**At5g20400 ((thale cress) hypothetical protein) in Arabidopsis thaliana**

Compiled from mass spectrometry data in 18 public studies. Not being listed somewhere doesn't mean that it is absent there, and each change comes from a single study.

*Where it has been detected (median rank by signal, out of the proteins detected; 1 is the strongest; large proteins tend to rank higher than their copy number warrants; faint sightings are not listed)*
- root	rank 1400 of 7100 (4 studies, 1300 to 3100)
- cultured cells	rank 1200 of 3500 (1 study)
- whole plant	rank 2100 of 4900 (3 studies, 1800 to 6900)
- seedling	rank 2600 of 5600 (6 studies, 1500 to 4300)
- cell suspension culture	rank 3100 of 4800 (1 study)

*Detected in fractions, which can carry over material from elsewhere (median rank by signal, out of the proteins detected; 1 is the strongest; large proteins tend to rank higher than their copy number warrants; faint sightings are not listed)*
- cell suspension culture, soluble fraction	rank 1300 of 6000 (1 study)

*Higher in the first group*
- seeds of Arabidopsis thaliana accession Col-0 | imbibed (48 h) vs after-ripened seeds, monosomal fraction | quantified only in Col IM mono (n=3)
- seedlings of Arabidopsis thaliana Col-0 | 150 mM NaCl for 2 days vs untreated, in Col-0 | 2.2x (n=3)
- whole Arabidopsis thaliana plants | var1-1 mutant vs wild type, under cold stress at 12 °C | 2.7x (n=3)
- Arabidopsis thaliana Col-0 plants | nitrogen starvation vs control with nitrogen | 2.1x (n=4)
- Arabidopsis thaliana plants | nitrogen starvation vs control with nitrogen, in atg5 knockout | 1.9x (n=4)
- Arabidopsis thaliana plants | nitrogen starvation vs control with nitrogen, in atg7 knockout | 2.1x (n=4)
- Arabidopsis thaliana plants | nitrogen starvation vs control with nitrogen, in atg8 nine-gene mutant | 2x (n=4)

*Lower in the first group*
- Arabidopsis thaliana suspension cell cultures | phosphate vs phosphate-starved | 2.7x (n=4)
- Arabidopsis thaliana suspension cell cultures | phosphite vs phosphate-starved | 1.9x (n=4)
- seeds of Arabidopsis thaliana accession Cvi-0 vs seeds of Arabidopsis thaliana accession Col-0 | Cvi-0 vs Col-0, imbibed seeds, monosomal fraction | 7.1x (n=3)
- seeds of Arabidopsis thaliana accession Cvi-0 vs seeds of Arabidopsis thaliana accession Col-0 | Cvi-0 vs Col-0, imbibed seeds, polysomal fraction | 3.7x (n=3)
- whole seedlings of Arabidopsis thaliana Col-0 grown 3 days in the dark | 24 h white light vs 0 h (etiolated) | 1.7x (n=3)
- whole seedlings of Arabidopsis thaliana Col-0 grown 3 days in the dark | 96 h white light vs 0 h (etiolated) | 2.1x (n=3)
- shoots of Arabidopsis thaliana seedlings | 48 h phosphate resupply vs continued phosphate starvation | 1.6x (n=4)